Proteins of endosperm transfer cells in developing wheat grain at 15 days after anthesis (rows 1–224 of 898)

Endosperm transfer cells line the crease of the wheat grain, facing the maternal nucellar projection, and take up sugars and amino acids delivered by the phloem for use by the rest of the endosperm. They were laser-microdissected from cryosections of Yangmai 16 bread wheat grains grown under controlled conditions and harvested 15 days after flowering, during early grain filling.

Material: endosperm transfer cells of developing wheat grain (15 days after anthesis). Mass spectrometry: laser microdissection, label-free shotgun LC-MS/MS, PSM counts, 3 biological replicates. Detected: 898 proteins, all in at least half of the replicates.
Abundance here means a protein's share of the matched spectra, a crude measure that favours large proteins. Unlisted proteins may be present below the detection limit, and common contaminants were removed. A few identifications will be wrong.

rank	id	protein	amount (%)
1	A0A1D6S8R7	Uncharacterized protein	1.2
2	A0A1D5VZ33	ATP synthase subunit beta	1
3	A0A1D5YFA7	Beta-amylase	1
4	A0A1D5XXC9	Beta-amylase	1
5	A0A1D6BV13	Glucose-1-phosphate adenylyltransferase	0.97
6	A0A1D5XGF4	Beta-amylase	0.92
7	W5FU06	Uncharacterized protein	0.92
8	W5FGC3	Uncharacterized protein	0.91
9	A0A1D6SBP4	Catalase	0.84
10	A0A1D5ZUW4	Uncharacterized protein	0.71
11	A0A1D6SBY3	Uncharacterized protein	0.7
12	A0A1D6BCS7	Tubulin beta chain	0.68
13	A0A1D5Y3Q3	Uncharacterized protein	0.6
14	A0A1D6S1B7	Uncharacterized protein	0.59
15	A0A1D5Y5E1	Uncharacterized protein	0.54
16	A0A1D5Z516	Uncharacterized protein	0.53
17	W5CDN8	Tubulin beta chain	0.52
18	A0A1D5YI64	Uncharacterized protein	0.52
19	A0A1D5SHX1	Tubulin beta chain	0.51
20	A0A1D5RX09	Pyruvate, phosphate dikinase	0.51
21	A0A1D5YGI6	Tubulin beta chain	0.48
22	atp1	ATP synthase subunit alpha	0.47
23	A0A1D5ST38	Malate dehydrogenase	0.44
24	A0A1D5RYQ8	Uncharacterized protein	0.42
25	A0A1D5XLU8	Uncharacterized protein	0.41
26	A0A1D6BEU5	Endoglucanase	0.41
27	W5DBH3	Aspartate aminotransferase	0.41
28	A0A1D6ADY9	Endoglucanase	0.4
29	LOC542817	Uncharacterized protein	0.38
30	A0A1D5TUK4	40S ribosomal protein S8	0.37
31	A0A1D5SCN8	Uncharacterized protein	0.36
32	Q0Q5D9	Globulin 1	0.36
33	A0A1D6RWC6	Uncharacterized protein	0.35
34	A0A1D5YJU2	Uncharacterized protein	0.35
35	A0A1D5WAT5	Uncharacterized protein	0.34
36	A0A1D5YKH6	Uncharacterized protein	0.34
37	A0A1D5S923	Uncharacterized protein	0.33
38	A0A1D5SJ26	Uncharacterized protein	0.33
39	A0A1D5Z2E0	Uncharacterized protein	0.33
40	A0A1D5Z6B4	Uncharacterized protein	0.32
41	W5H8Z0	Uncharacterized protein	0.31
42	A0A1D6DBP9	Beta-amylase	0.31
43	A0A1D6RW51	Uncharacterized protein	0.31
44	A0A1D5VD11	Fructose-bisphosphate aldolase	0.3
45	A0A1D5TQ62	Beta-amylase	0.3
46	A0A1D5S2A6	Uncharacterized protein	0.3
47	A0A1D5U1Y0	Uncharacterized protein	0.3
48	A0A1D5ZGJ0	Alpha-galactosidase	0.3
49	TRAES_3BF023000050CFD_c1	Aspartate aminotransferase	0.3
50	A0A1D5WZ64	Uncharacterized protein	0.29
51	A0A1D5V0G3	Uncharacterized protein	0.29
52	A0A1D5ZB54	Uncharacterized protein	0.29
53	A0A1D5V1B3	Uncharacterized protein	0.29
54	A0A1D5YCD4	Glucose-1-phosphate adenylyltransferase	0.29
55	A0A1D6SEM6	Uncharacterized protein	0.28
56	A0A1D5UC08	Uncharacterized protein	0.27
57	A0A1D5Y5R8	Uncharacterized protein	0.27
58	A0A1D5YES7	Uncharacterized protein	0.27
59	LOC123051342	2-oxoglutarate dehydrogenase, mitochondrial	0.27
60	A0A1D6AD64	Uncharacterized protein	0.27
61	A0A1D5VE64	Uncharacterized protein	0.27
62	A0A1D5Z8I6	Histone H4	0.26
63	A0A1D5ZA24	Clathrin heavy chain	0.26
64	A0A1D5W5J6	Uncharacterized protein	0.26
65	LOC123102523	Uncharacterized protein	0.26
66	A0A1D5UBB0	Uncharacterized protein	0.26
67	A0A1D5SQY9	Tubulin alpha chain	0.26
68	A0A1D6SC42	Uncharacterized protein	0.26
69	A0A1D6BX26	Uncharacterized protein	0.26
70	A0A1D6AAJ1	Uncharacterized protein	0.26
71	A0A1D6B7P8	Aconitate hydratase	0.25
72	A0A1D5RZH5	Uncharacterized protein	0.25
73	W5B5R3	Sucrose synthase	0.25
74	A0A1D5U769	Sucrose synthase	0.25
75	W5GJX6	Uncharacterized protein	0.25
76	A0A1D5ZRZ2	Pyruvate kinase	0.25
77	A0A1D6ATH8	Glyceraldehyde-3-phosphate dehydrogenase	0.25
78	A0A1D6RRQ2	Uncharacterized protein	0.25
79	A0A1D5VWI3	Uncharacterized protein	0.25
80	A0A1D5X106	Clathrin heavy chain	0.24
81	A0A1D6AW44	Uncharacterized protein	0.24
82	A0A1D6AQV8	Aconitate hydratase	0.24
83	A0A1D5YDP6	Uncharacterized protein	0.24
84	A0A1D5SA32	Uncharacterized protein	0.24
85	A0A1D6CFI9	Uncharacterized protein	0.24
86	A0A1D5X443	Uncharacterized protein	0.23
87	A0A1D5TVK5	Uncharacterized protein	0.23
88	A0A1D5YNB1	Uncharacterized protein	0.23
89	A0A1D5XXA6	40S ribosomal protein S3a	0.23
90	W5BNP0	Uncharacterized protein	0.23
91	W5FBQ2	Uncharacterized protein	0.22
92	A0A1D5WIS5	Fructose-bisphosphate aldolase	0.22
93	A0A1D6BRW0	Uncharacterized protein	0.22
94	A0A1D6DBJ8	Uncharacterized protein	0.22
95	A0A1D5ZZ08	Uncharacterized protein	0.21
96	A0A1D5XQ16	Uncharacterized protein	0.21
97	A0A1D6BRN0	Glyceraldehyde-3-phosphate dehydrogenase	0.21
98	A0A1D5TFM2	Uncharacterized protein	0.2
99	A0A1D6RV38	Uncharacterized protein	0.2
100	A0A1D6BSA1	Uncharacterized protein	0.2
101	A0A1D5U0Y3	Uncharacterized protein	0.2
102	A0A1D5XSG3	Aminopeptidase	0.2
103	A0A1D5WLK3	Uncharacterized protein	0.2
104	A0A1D6RFP2	Uncharacterized protein	0.19
105	A0A1D6CDM3	Sucrose synthase	0.19
106	A0A1D5VVN9	Uncharacterized protein	0.19
107	A0A1D5RWU1	Uncharacterized protein	0.19
108	A0A1D6RLC0	Uncharacterized protein	0.19
109	A0A1D5UZ54	Uncharacterized protein	0.19
110	A0A1D5V5P1	Uncharacterized protein	0.18
111	A0A1D5U5L3	Uncharacterized protein	0.18
112	A0A1D5UHV2	Uncharacterized protein	0.18
113	A0A1D5X2X8	Uncharacterized protein	0.18
114	A0A1D6RW63	Coatomer subunit gamma	0.18
115	A0A1D6BU17	Starch synthase, chloroplastic/amyloplastic	0.18
116	A0A1D5S0Z8	Uncharacterized protein	0.18
117	A0A1D6CH98	Uncharacterized protein	0.18
118	A0A1D6RLR1	Uncharacterized protein	0.18
119	A0A1D6BUT5	Uncharacterized protein	0.18
120	A0A1D5Z2T7	Uncharacterized protein	0.18
121	W5FH41	Eukaryotic translation initiation factor 3 subunit C	0.18
122	A0A1D5ZX81	Uncharacterized protein	0.17
123	W5G3P9	Uncharacterized protein	0.17
124	A0A1D6B4Y9	Uncharacterized protein	0.17
125	A0A1D6AU93	Uncharacterized protein	0.17
126	A0A1D5UWR7	Sucrose synthase	0.17
127	A0A1D6CDM8	Uncharacterized protein	0.17
128	A0A1D5X190	Sucrose synthase	0.17
129	W5HJY2	Annexin	0.17
130	A0A1D5YN62	Uncharacterized protein	0.17
131	GbssI	Starch synthase, chloroplastic/amyloplastic	0.17
132	A0A1D6SEP5	Uncharacterized protein	0.17
133	A0A1D5UG31	Uncharacterized protein	0.17
134	A0A1D6RLW2	Uncharacterized protein	0.17
135	A0A1D5ZID2	Peroxidase	0.17
136	A0A1D5TAJ5	Uncharacterized protein	0.17
137	W5EU17	Uncharacterized protein	0.17
138	A0A1D6RYE2	Uncharacterized protein	0.17
139	A0A1D6S1J5	Uncharacterized protein	0.16
140	A0A1D6AZY8	Uncharacterized protein	0.16
141	W5H3N4	Proteasome subunit alpha type	0.16
142	A0A1D5Z7X4	Uncharacterized protein	0.16
143	A0A1D5T660	Uncharacterized protein	0.16
144	wSSII-D	Starch synthase, chloroplastic/amyloplastic	0.16
145	A0A1D6ANG2	Uncharacterized protein	0.16
146	A0A1D6BMS5	Uncharacterized protein	0.16
147	A0A1D6CVU9	Annexin	0.16
148	A0A1D6DLJ3	Uncharacterized protein	0.16
149	A0A1D6CKU9	Uncharacterized protein	0.16
150	A0A1D6BLC4	Uncharacterized protein	0.16
151	W5FAL7	Uncharacterized protein	0.16
152	PFP-ALPHA	Pyrophosphate--fructose 6-phosphate 1-phosphotransferase subunit alpha	0.16
153	A0A1D5UII0	Uncharacterized protein	0.15
154	TaALAD1a	Delta-aminolevulinic acid dehydratase	0.15
155	W5EPT4	Uncharacterized protein	0.15
156	A0A1D5TXE4	Uncharacterized protein	0.15
157	A0A1D5UQT5	Uncharacterized protein	0.15
158	wSs2a-3	Starch synthase, chloroplastic/amyloplastic	0.15
159	A0A1D6SCX2	Sucrose synthase	0.15
160	A0A1D6AHC7	Uncharacterized protein	0.15
161	A0A1D6D1G4	Uncharacterized protein	0.15
162	A0A1D5XF28	Uncharacterized protein	0.15
163	A0A1D6S5J5	Uncharacterized protein	0.15
164	W5FEC7	Peroxidase	0.15
165	A0A1D5Z614	Tubulin alpha chain	0.15
166	A0A1D6A2L5	Uncharacterized protein	0.15
167	A0A1D6AX04	Uncharacterized protein	0.14
168	vrn-B3	Flowering locus T	0.14
169	A0A1D6CF61	Polyadenylate-binding protein	0.14
170	A0A1D6C4E9	Uncharacterized protein	0.14
171	A0A1D5T267	Uncharacterized protein	0.14
172	A0A1D5UZ52	Uncharacterized protein	0.14
173	W5H3B0	Uncharacterized protein	0.14
174	A0A1D6BSJ9	Starch synthase, chloroplastic/amyloplastic	0.14
175	A0A1D6AIH2	Uncharacterized protein	0.14
176	A0A1D6RJH6	Plasma membrane ATPase	0.14
177	UBA1	Ubiquitin-activating enzyme E1 1	0.14
178	A0A1D5XSR5	Uncharacterized protein	0.14
179	A0A1D5TSK6	Uncharacterized protein	0.14
180	A0A1D6BBP7	Aminopeptidase	0.14
181	A0A1D6BPN9	T-complex protein 1 subunit delta	0.14
182	A0A1D5WLK2	Uncharacterized protein	0.14
183	A0A1D6D5C0	Uncharacterized protein	0.14
184	A0A1D6CXE3	Uncharacterized protein	0.14
185	A0A1D5YJS8	Uncharacterized protein	0.14
186	A0A1D6BAM8	Uncharacterized protein	0.14
187	A0A1D6BZM3	Uncharacterized protein	0.14
188	A0A1D5ZC98	Uncharacterized protein	0.14
189	A0A1D6AGT9	Phosphoglycerate kinase	0.14
190	A0A1D6AG05	Uncharacterized protein	0.13
191	A0A1D6BBG6	Uncharacterized protein	0.13
192	A0A1D5XWT8	Uncharacterized protein	0.13
193	A0A1D6AYF2	Uncharacterized protein	0.13
194	A0A1D6BM40	Uncharacterized protein	0.13
195	A0A1D5V067	Uncharacterized protein	0.13
196	A0A1D5ZGS1	Malate dehydrogenase	0.13
197	A0A1D6A2S6	Malate dehydrogenase	0.13
198	A0A1D6S4M4	Uncharacterized protein	0.13
199	A0A1D5Z1R6	Uncharacterized protein	0.13
200	A0A1D5ZPQ0	Mitochondrial Rho GTPase	0.13
201	A0A1D5XW66	Uncharacterized protein	0.13
202	W5DXJ4	Uncharacterized protein	0.13
203	A0A1D5XT66	Uncharacterized protein	0.13
204	A0A1D6CKM2	Uncharacterized protein	0.13
205	W5HZW2	Dolichyl-diphosphooligosaccharide--protein glycosyltransferase 48 kDa subunit	0.13
206	A0A1D6BLY6	Uncharacterized protein	0.13
207	A0A1D6DLV1	Uncharacterized protein	0.13
208	A0A1D5W202	Uncharacterized protein	0.13
209	A0A1D6D1Q0	Uncharacterized protein	0.13
210	A0A1D6D8Y8	Uncharacterized protein	0.13
211	A0A1D5SVW4	Uncharacterized protein	0.12
212	A0A1D5TEB7	Uncharacterized protein	0.12
213	A0A1D5YNT2	Uncharacterized protein	0.12
214	A0A1D5VF15	Pectinesterase	0.12
215	A0A1D5YIR0	Uncharacterized protein	0.12
216	A0A1D5Z3J4	Uncharacterized protein	0.12
217	A0A1D6DJD7	Uncharacterized protein	0.12
218	A0A1D6RHP8	Uncharacterized protein	0.12
219	W5ANJ9	Uncharacterized protein	0.12
220	A0A1D6SDX1	Uncharacterized protein	0.12
221	A0A1D6CZ63	Uncharacterized protein	0.12
222	W5FYH5	Uncharacterized protein	0.12
223	W5F6Q2	Uncharacterized protein	0.12
224	A0A1D6AR47	Uncharacterized protein	0.12

Compared with the starch-storing layers, this list puts more weight on mitochondrial ATP synthase subunits, several beta-tubulins, catalase and aspartate aminotransferase. Starch-related enzymes such as beta-amylases and ADP-glucose pyrophosphorylase are still among the top entries. Several of the most abundant proteins are uncharacterized.